# Arabidopsis thaliana ECA4 (Calcium-transporting ATPase 4, endoplasmic reticulum-type)

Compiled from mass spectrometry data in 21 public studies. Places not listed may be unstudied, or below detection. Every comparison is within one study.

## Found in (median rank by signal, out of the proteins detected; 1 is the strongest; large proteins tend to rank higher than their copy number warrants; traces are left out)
  cell suspension culture | no. 580 of 4800 (1 study)
  mature pollen | no. 620 of 3700 (1 study)
  root | no. 960 of 6600 (5 studies, 390 to 1200)
  embryo | no. 540 of 1900 (1 study)
  shoot | no. 1300 of 6000 (3 studies, 570 to 2300)
  leaf | no. 1400 of 4000 (2 studies, 1000 to 1800)
  cultured cells | no. 1700 of 5100 (2 studies, 1400 to 2000)
  seedling | no. 1700 of 4900 (8 studies, middle half 1100 to 2400)

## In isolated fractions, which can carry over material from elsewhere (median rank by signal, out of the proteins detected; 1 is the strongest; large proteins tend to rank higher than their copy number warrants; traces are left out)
  chloroplasts | no. 790 of 3700 (1 study)

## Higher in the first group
  150 mM NaCl for 2 days vs untreated, in Col-0 — seedlings of Arabidopsis thaliana Col-0 — 1.7x (n=3)
  proUBQ10::sfGFP-MfnG (OMY-producing) vs wild type — shoots of 14-day-old Arabidopsis thaliana seedlings grown on MS Gelzan plates — 1.6x (n=3)

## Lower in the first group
  24 h white light vs 0 h (etiolated) — whole seedlings of Arabidopsis thaliana Col-0 grown 3 days in the dark — 1.6x (n=3)
  48 h white light vs 0 h (etiolated) — whole seedlings of Arabidopsis thaliana Col-0 grown 3 days in the dark — 2x (n=3)
  72 h white light vs 0 h (etiolated) — whole seedlings of Arabidopsis thaliana Col-0 grown 3 days in the dark — 2.7x (n=3)
  96 h white light vs 0 h (etiolated) — whole seedlings of Arabidopsis thaliana Col-0 grown 3 days in the dark — 2.3x (n=3)
  carbon starvation vs control with carbon — Arabidopsis thaliana Col-0 plants — 3.9x (n=4)
  carbon starvation vs control with carbon, in atg7 knockout — Arabidopsis thaliana plants — 2.5x (n=4)
  carbon starvation vs control with carbon, in atg8 nine-gene mutant — Arabidopsis thaliana plants — 1.9x (n=4)